**Gallus gallus ATG4B, Cysteine protease ATG4B [Q6PZ02]**

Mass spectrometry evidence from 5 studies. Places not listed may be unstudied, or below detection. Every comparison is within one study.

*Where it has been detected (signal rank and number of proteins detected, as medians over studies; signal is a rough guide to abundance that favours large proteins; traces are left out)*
brain — rank 2100 of 6300 (1 study)
liver — rank 2300 of 5300 (1 study)
DT40 cells — rank 3600 of 6100 (1 study)
midbrain — rank 3500 of 5800 (1 study)

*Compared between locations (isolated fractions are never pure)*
migrasomes (collagen) vs cell body, in Gallus gallus embryo cells: 1.4-fold lower (n=3)
migrasomes (trypsin) vs cell body, in Gallus gallus embryo cells: 1.4-fold lower (n=2)